Title: Chlamydomonas reinhardtii Dihydroorotase, mitochondrial (CHLRE_11g467550v5)

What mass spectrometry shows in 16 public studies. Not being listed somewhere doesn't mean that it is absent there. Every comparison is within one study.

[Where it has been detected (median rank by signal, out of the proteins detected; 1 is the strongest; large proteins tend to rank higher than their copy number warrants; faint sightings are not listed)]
cultured cells: no. 900 of 2700 (15 studies, middle half 760 to 1200)

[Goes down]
high light for 24 h vs normal light [Chlamydomonas reinhardtii cells grown photoautotrophically in TP medium (strains CC-124, CC-125 and CC-4375 IFT46::YFP)]: 2.3-fold (n=12)

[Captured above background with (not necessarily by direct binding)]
HA-tagged uL5 pull-down (chloramphenicol) vs untagged control pull-down [anti-HA pull-downs from Chlamydomonas reinhardtii cells]: quantified only in uL5 chloramphenicol (n=3)